**Os01g0231800 protein (Os01g0231800), Oryza sativa**

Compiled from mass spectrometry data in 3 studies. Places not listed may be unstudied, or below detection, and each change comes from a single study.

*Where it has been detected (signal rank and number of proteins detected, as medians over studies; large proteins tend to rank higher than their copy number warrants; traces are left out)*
  seedling	rank 2400 of 4200 (1 study)
  seed	rank 3100 of 6000 (1 study)
  shoot (Oryza sativa with Rhizoctonia solani)	rank 2800 of 4300 (1 study)

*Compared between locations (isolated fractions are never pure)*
  seed vs leaf, in Oryza sativa: 2.2× lower (n=3)